Canis lupus ARPC5L (Actin-related protein 2/3 complex subunit 5)

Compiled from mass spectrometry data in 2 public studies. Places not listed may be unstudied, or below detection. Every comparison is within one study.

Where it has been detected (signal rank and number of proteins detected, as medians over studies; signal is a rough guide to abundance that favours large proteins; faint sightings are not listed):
endothelial colony-forming cells  rank 1100 of 7200 (1 study)

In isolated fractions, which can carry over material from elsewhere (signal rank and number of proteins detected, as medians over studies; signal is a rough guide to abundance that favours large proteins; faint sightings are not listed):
duodenum, mucus  rank 810 of 3300 (1 study)
proximal colon, mucus  rank 830 of 3200 (1 study)
distal colon, mucus  rank 890 of 3600 (1 study)
cecum, mucus  rank 810 of 2700 (1 study)
ileum, mucus  rank 900 of 3100 (1 study)
jejunum, mucus  rank 1000 of 3500 (1 study)